**Saccharomyces cerevisiae Phosphatidylglycerol phospholipase C (PGC1)**

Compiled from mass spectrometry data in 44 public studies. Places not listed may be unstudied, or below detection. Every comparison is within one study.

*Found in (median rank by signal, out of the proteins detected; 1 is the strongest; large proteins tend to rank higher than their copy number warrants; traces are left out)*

meiotic cells [no. 1100 of 2600 (1 study)]
cultured cells [no. 1700 of 3600 (38 studies, middle half 1500 to 2300)]
colonies [no. 1600 of 2500 (1 study)]

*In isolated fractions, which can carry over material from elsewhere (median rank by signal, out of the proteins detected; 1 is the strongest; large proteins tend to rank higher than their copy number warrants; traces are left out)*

cultured cells, vacuolar membrane [no. 260 of 2600 (1 study)]
cultured cells, vacuoles [no. 570 of 2000 (1 study)]
cultured cells, 1,000 g pellet [no. 1200 of 3900 (1 study)]

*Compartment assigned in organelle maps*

mitochondrion [yeast cells]

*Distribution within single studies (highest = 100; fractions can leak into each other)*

fractions of cultured cells: ER membranes, Rtn1 immunoisolation 100, carbonate-washed membranes 48, crude membranes 26, whole 21
fractions of cultured cells: 1,000 g pellet 100, 3,000 g pellet 94, 6,000 g pellet 71, 12,000 g pellet 64, down to 78,000 g pellet 4

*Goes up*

tunicamycin (4 h) vs untreated — wild-type Saccharomyces cerevisiae cells grown in SCD medium — 2.5x (n=4)
rpn4 deletion vs wild type, both untreated — wild-type Saccharomyces cerevisiae cells grown in SCD medium — 1.7x (n=4)
tunicamycin (4 h) vs untreated, in rpn4 deletion cells — wild-type Saccharomyces cerevisiae cells grown in SCD medium — 1.5x (n=4)
nitrogen limitation (C/N 30) vs carbon limitation — Saccharomyces cerevisiae chemostat cultures at dilution rate 0.2 per hour — 2.1x (n=2)
nitrogen limitation (C/N 50) vs carbon limitation — Saccharomyces cerevisiae chemostat cultures at dilution rate 0.2 per hour — 2.4x (n=2)
nitrogen limitation (C/N 115) vs carbon limitation — Saccharomyces cerevisiae chemostat cultures at dilution rate 0.2 per hour — 2.4x (n=2)
ups1Δ vs wild type — Saccharomyces cerevisiae cells grown in synthetic complete glucose medium — 1.6x (n=4)
2 h glycerol at 37°C vs glucose, wild type — Saccharomyces cerevisiae BY4741 cells — 1.7x (n=4)
8 mM DTT (2 h) vs untreated — whole-cell homogenate of Saccharomyces cerevisiae (strain SSY122) cells grown in SCD medium — 1.6x (n=3)
ethanol vs glucose as carbon source, wild type — Saccharomyces cerevisiae cells — 1.8x (n=4)

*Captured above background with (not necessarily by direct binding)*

Pwp2-GFP pull-down vs GFP alone, both with empty vector — GFP-Trap pull-downs from baker's yeast cells — quantified only in Pwp2 ev (n=4)
Pwp2-GFP pull-down vs GFP alone, both with b2-DHFR clogger induced — GFP-Trap pull-downs from baker's yeast cells — quantified only in Pwp2 clogger (n=4)